**NELFB (Negative elongation factor complex member B) in Gallus gallus**

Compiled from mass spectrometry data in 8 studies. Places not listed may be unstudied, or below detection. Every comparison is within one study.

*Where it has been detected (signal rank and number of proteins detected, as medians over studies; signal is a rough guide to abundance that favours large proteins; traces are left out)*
  DT40 cells: #1300 of 5100 (2 studies, 1200 to 1300)
  midbrain: #1800 of 5800 (1 study)
  chondrogenic micromass culture: #2400 of 5900 (1 study)
  embryonic fibroblasts: #1600 of 2300 (1 study)
  bursa of Fabricius (Gallus gallus with Reticuloendotheliosis virus): #2700 of 5600 (1 study)
  brain: #2900 of 6300 (1 study)
  liver: #3600 of 5300 (1 study)

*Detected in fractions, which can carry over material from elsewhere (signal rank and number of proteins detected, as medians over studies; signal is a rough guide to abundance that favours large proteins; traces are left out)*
  DT40 cells, chromatin: #790 of 5700 (1 study)

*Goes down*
  chondrogenic micromass cultures from chicken embryonic limb bud chondroprogenitor cells | day 15 vs day 1 of chondrogenic culture | 1.8x (n=3)